Mus musculus Lrrfip1 Leucine-rich repeat flightless-interacting protein 1 (entries 1 to 208 of 416)

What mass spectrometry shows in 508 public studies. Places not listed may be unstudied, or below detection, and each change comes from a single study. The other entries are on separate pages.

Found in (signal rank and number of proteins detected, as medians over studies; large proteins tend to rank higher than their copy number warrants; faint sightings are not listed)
- RIL-175 cells  #140 of 1900 (1 study)
- KPK cells  #230 of 3700 (1 study)
- MH22a cells  #300 of 6300 (1 study)
- E0771 cells  #310 of 6000 (1 study)
- ML-1 cells  #350 of 7000 (1 study)
- cardiac endothelial cells  #240 of 2100 (1 study)
- KP-1 cells  #310 of 3600 (1 study)
- blood basophils  #320 of 3700 (1 study)
- kidney abscess (Mus musculus with Staphylococcus aureus)  #280 of 2100 (1 study)
- pancreatic cancer organoids  #450 of 5100 (1 study)
- synovial fluid  #300 of 2000 (1 study)
- glomeruli  #710 of 9700 (1 study)
- lung neutrophils  #460 of 4000 (2 studies, 330 to 580)
- colon epithelial cells  #570 of 5800 (4 studies, 470 to 2400)
- B16-F10 cells  #640 of 7400 (1 study)
- bone marrow inflammatory monocytes  #620 of 6700 (1 study)
- spinal cord neural stem cells  #570 of 5400 (1 study)
- pancreatic cancer cells  #660 of 7100 (1 study)
- blood progenitor cells  #720 of 8300 (1 study)
- tenocytes  #640 of 6200 (1 study)
- alveolar macrophages  #520 of 4000 (1 study)
- mast cells  #680 of 6600 (1 study)
- MutuDC cells  #680 of 6400 (1 study)
- granulosa cells  #490 of 3200 (1 study)
- induced regulatory T cells  #550 of 3800 (1 study)
- bone marrow neutrophils  #570 of 4000 (3 studies, 170 to 710)
- abscess interface (Mus musculus with Staphylococcus aureus)  #430 of 2200 (1 study)
- renal proximal tubule cells  #410 of 2000 (1 study)
- bone marrow monocytes  #580 of 4100 (1 study)
- C2C12 myoblasts  #380 of 1700 (1 study)
- lymph node T cells  #770 of 7000 (1 study)
- activated splenocytes  #690 of 5000 (1 study)
- Hoxb8-FL cells  #500 of 2600 (1 study)
- NIH-3T3 cells  #660 of 4600 (8 studies, middle half 610 to 1100)
- cytotoxic T cells  #810 of 6600 (5 studies, 530 to 920)
- alveolar type 2 cells  #610 of 3700 (1 study)
- hepatocytes  #820 of 6600 (3 studies, 580 to 2700)
- natural killer cells  #700 of 4600 (2 studies, 340 to 1100)
- γδT17 cells  #820 of 6100 (1 study)
- macrophages  #790 of 5500 (2 studies, 700 to 880)
- B cells  #840 of 6000 (3 studies, 550 to 1200)
- lung fibroblasts  #910 of 7100 (1 study)
- peritoneal mast cells  #740 of 4700 (1 study)
- osteoclasts  #650 of 3400 (1 study)
- AML cells  #830 of 5600 (1 study)
- mammary tumor cells  #580 of 2700 (1 study)
- B16 cells  #840 of 5600 (1 study)
- peritoneal exudate cells  #780 of 4700 (1 study)
- TtT/GF cells  #500 of 2000 (1 study)
- kidney medullary cells  #740 of 4200 (1 study)
- LLC cells  #850 of 5500 (1 study)
- T cells  #840 of 5100 (4 studies, 590 to 1200)
- J774A.1 cells  #910 of 5900 (1 study)
- cultured microglia  #1000 of 7000 (1 study)
- sublingual gland  #760 of 3900 (1 study)
- CLU177 cells  #780 of 4100 (1 study)
- pericytes  #870 of 5000 (1 study)
- podocytes  #920 of 5500 (2 studies, 670 to 1200)
- naive CD8+ T cells  #880 of 4700 (2 studies, 580 to 1200)
- lineage-negative bone marrow cells  #810 of 4000 (1 study)
- spinal cord macrophages  #1200 of 8400 (1 study)
- splenic CD4+ T cells  #540 of 1700 (1 study)
- lung adenocarcinoma cells  #990 of 5500 (1 study)
- embryonic fibroblasts  #940 of 5000 (25 studies, middle half 740 to 1300)
- colon epithelium (Mus musculus with Citrobacter rodentium)  #1100 of 6300 (1 study)
- Renca cells  #420 of 920 (1 study)
- naive CD4+ T cells  #810 of 3500 (4 studies, 690 to 1400)
- small cell lung cancer cells  #1100 of 5700 (1 study)
- colonic mucus  #550 of 1500 (1 study)
- liver-recruited macrophages  #960 of 4600 (1 study)
- Hoxb8-derived macrophages  #1000 of 5100 (2 studies, 840 to 1200)
- MPC3 cells  #720 of 2500 (1 study)
- iKras PDAC cells  #1000 of 5100 (1 study)
- CD4+ T cells  #1100 of 6100 (9 studies, middle half 990 to 1600)
- Pfa1 cells  #930 of 4100 (1 study)
- CD8+ T cells  #1200 of 6500 (15 studies, middle half 890 to 1600)
- activated CD4+ T cells  #1000 of 4600 (2 studies, 910 to 1100)
- NCU10K cells  #900 of 3600 (1 study)
- spleen T cells  #870 of 3300 (1 study)
- blastocyst  #1000 of 4400 (3 studies, 670 to 3700)
- fibroblasts  #1200 of 6400 (2 studies, 870 to 1600)
- submandibular gland  #960 of 3900 (1 study)
- aorta  #930 of 3600 (5 studies, 510 to 1700)
- femur  #1200 of 6200 (1 study)
- Th17 cells  #1100 of 4600 (2 studies, 1000 to 1100)
- thoracic aorta  #1000 of 4400 (2 studies, 460 to 1600)
- lung tumor  #1100 of 5000 (2 studies, 1000 to 1200)
- bone marrow-derived macrophages  #1000 of 4300 (12 studies, middle half 690 to 1500)
- spleen B cells  #1200 of 5900 (2 studies, 1100 to 1300)
- lung tumor-derived cells  #680 of 1800 (1 study)
- aortic root  #800 of 2400 (1 study)
- muscle satellite cells  #840 of 2700 (1 study)
- bone marrow-derived dendritic cells  #880 of 2900 (2 studies, 580 to 1200)
- intestine  #1400 of 7600 (3 studies, 880 to 3200)
- hematopoietic progenitor cells  #1300 of 6600 (1 study)
- large intestine  #1400 of 7300 (1 study)
- marginal zone B cells  #1200 of 4900 (1 study)
- splenic marginal zone B cells  #1200 of 4900 (1 study)
- BMA3.1A7 cells  #1200 of 5500 (1 study)
- LM3 cells  #1300 of 5800 (1 study)
- BV-2 cells  #1300 of 6000 (5 studies, 880 to 3000)
- Th2 cells  #1400 of 7200 (2 studies, 1100 to 1700)
- Hoxb8-derived neutrophils  #1100 of 3900 (1 study)
- IMG microglial cells  #1500 of 7700 (2 studies, 1200 to 1800)
- preMegE bone marrow progenitors  #1100 of 4200 (1 study)
- activated B cells  #1600 of 7800 (2 studies, 1300 to 1800)
- pelvis  #1400 of 6100 (1 study)
- blood myeloid cells  #1400 of 6000 (1 study)
- immortalized bone marrow-derived macrophages  #1200 of 4400 (5 studies, 430 to 1300)
- bone marrow-derived macrophages (Mus musculus with Mycobacterium avium)  #860 of 2100 (1 study)
- RAW264.7 cells  #1400 of 5100 (4 studies, 680 to 2700)
- glomerulus  #1500 of 6100 (3 studies, 840 to 3900)
- preCFU-E bone marrow progenitors  #1300 of 4400 (1 study)
- bone marrow pro/pre-B cells  #1200 of 4200 (1 study)
- RAW264.7 cells (Mus musculus with Streptococcus suis)  #1000 of 2800 (1 study)
- aortic arch  #860 of 1900 (2 studies, 370 to 1300)
- cancer-associated fibroblasts  #1400 of 5500 (1 study)
- forearm bone  #1600 of 6400 (1 study)
- hematopoietic stem cells  #1400 of 5100 (2 studies, 420 to 2400)
- hepatoma cells  #1900 of 8600 (1 study)
- lung  #1500 of 5700 (18 studies, middle half 1100 to 2400)
- calvarial osteoblasts  #1400 of 4800 (1 study)
- leukemia stem cells  #1600 of 6100 (2 studies, 1000 to 2200)
- primary myoblasts  #1500 of 5000 (2 studies, 1100 to 1800)
- C2C12 cells  #1600 of 6100 (2 studies, 1400 to 1900)
- spleen  #1700 of 6600 (11 studies, middle half 1100 to 2400)
- lacrimal gland  #830 of 1500 (1 study)
- MEF cells  #1600 of 5100 (1 study)
- cecum  #1500 of 4200 (1 study)
- activated T cells  #1100 of 2300 (1 study)
- skin fibroblasts  #1700 of 5400 (1 study)
- pre-B cells  #1300 of 3000 (2 studies)
- posterior presomitic mesoderm  #2100 of 7400 (1 study)
- primary hepatocytes  #1700 of 4900 (2 studies, 1100 to 2300)
- bone marrow-derived dendritic cells (Mus musculus with Murine coronavirus)  #1200 of 2600 (1 study)
- morula  #1400 of 3300 (1 study)
- N9 microglia  #2000 of 6300 (1 study)
- LSK hematopoietic stem and progenitor cells  #960 of 1500 (1 study)
- splenic red pulp macrophages  #2000 of 6400 (1 study)
- cortical astrocytes  #2000 of 6500 (1 study)
- Ba/F3 cells  #1800 of 4900 (3 studies, 1500 to 2900)
- Hepa 1-6 cells  #2000 of 6100 (2 studies, 1800 to 2300)
- thalamus  #2500 of 8800 (1 study)
- bone marrow  #1800 of 4400 (4 studies, 870 to 2700)
- pancreas  #2300 of 7400 (2 studies, 2200 to 2300)
- primary neurons  #2600 of 9200 (1 study)
- distal colon  #2100 of 6000 (1 study)
- mesangial cells  #1600 of 3500 (1 study)
- mIMCD-3 cells  #1900 of 5100 (2 studies, 1400 to 2400)
- muscle  #1600 of 3500 (2 studies, 1500 to 1700)
- CT26 cells  #1300 of 2100 (1 study)
- liver sinusoidal endothelial cells  #2200 of 6500 (1 study)
- liver  #2000 of 5100 (64 studies, middle half 1300 to 2700)
- thymus  #2500 of 7800 (3 studies, 1300 to 3100)
- calvaria  #1900 of 4600 (1 study)
- Hoxb8 progenitor cells  #1900 of 4800 (1 study)
- mini-oocytes  #2200 of 6000 (1 study)
- retinal progenitor cells  #2000 of 4700 (1 study)
- oocytes  #1700 of 3600 (4 studies, 940 to 3200)
- full-grown oocytes  #1800 of 3800 (2 studies, 1700 to 1800)
- bEnd.3 cells  #2100 of 5300 (2 studies, 2000 to 2200)
- liver endothelial cells  #1900 of 4100 (1 study)
- epididymal white adipose tissue  #2200 of 5500 (4 studies, 1200 to 3400)
- gonadal white adipocytes  #2600 of 7600 (1 study)
- Pfa1 embryonic fibroblasts  #1300 of 1900 (1 study)
- AML12 cells  #1900 of 3900 (2 studies, 1700 to 2100)
- saliva  #1600 of 2700 (1 study)
- skeletal muscle  #1900 of 3800 (5 studies, 630 to 3700)
- GT1-7 cells  #1900 of 3700 (1 study)
- jejunum  #2500 of 6700 (2 studies, 2500 to 2600)
- preosteoclasts  #2300 of 5600 (1 study)
- proximal colon  #2400 of 5900 (1 study)
- pulmonary artery smooth muscle cells  #1500 of 2200 (1 study)
- heart  #2200 of 4900 (8 studies, middle half 2100 to 3100)
- kidney glomerulus  #2900 of 8800 (1 study)
- anterior presomitic mesoderm  #2700 of 7500 (1 study)
- heart left ventricle  #2000 of 4000 (2 studies, 1300 to 2700)
- muscle stem cells  #2400 of 5800 (2 studies, 1600 to 3300)
- subcutaneous white adipose tissue  #2700 of 7100 (2 studies, 2600 to 2700)
- glomerular endothelial cells  #2000 of 4000 (1 study)
- microglia  #2600 of 6300 (7 studies, 2100 to 3300)
- colon  #2000 of 3900 (7 studies, 1100 to 3200)
- somites  #2800 of 7500 (1 study)
- gonadal adipose tissue  #2700 of 6400 (1 study)
- gastruloids  #2500 of 5500 (1 study)
- neural stem cells  #2200 of 4000 (3 studies, 1600 to 4900)
- cortical neurons  #2400 of 4900 (5 studies, 1000 to 3400)
- quadriceps muscle  #2200 of 4200 (2 studies, 1900 to 2600)
- small intestine  #2700 of 6000 (2 studies, 1400 to 3900)
- lens  #2000 of 3200 (1 study)
- stomach  #3100 of 7700 (3 studies, 1900 to 4100)
- cerebral cortex  #2900 of 6900 (6 studies, 1800 to 4100)
- C2C12 myotubes  #2200 of 3800 (3 studies, 1400 to 2500)
- brown adipose tissue  #2900 of 6600 (2 studies, 2500 to 3400)
- intestinal organoids  #2600 of 5300 (2 studies, 1300 to 3900)
- visceral adipose tissue  #2900 of 6400 (2 studies, 2600 to 3100)
- tibialis anterior muscle  #2000 of 3000 (1 study)
- forebrain  #3200 of 7600 (1 study)
- diaphragm  #2900 of 6100 (1 study)
- subcutaneous adipose tissue  #3500 of 8700 (1 study)
- peritoneal macrophages  #3100 of 6800 (1 study)
- cortico-hippocampal neurons  #2400 of 4000 (1 study)
- spinal cord stem cell cultures  #2700 of 4900 (1 study)
- T-cell blasts  #2500 of 4100 (1 study)
- reprogrammed hepatocytes  #2400 of 3800 (1 study)
- hippocampus  #2900 of 5500 (15 studies, middle half 2400 to 3600)
- gastrocnemius muscle  #2600 of 4700 (2 studies, 2400 to 2900)
- ileum  #3000 of 6100 (1 study)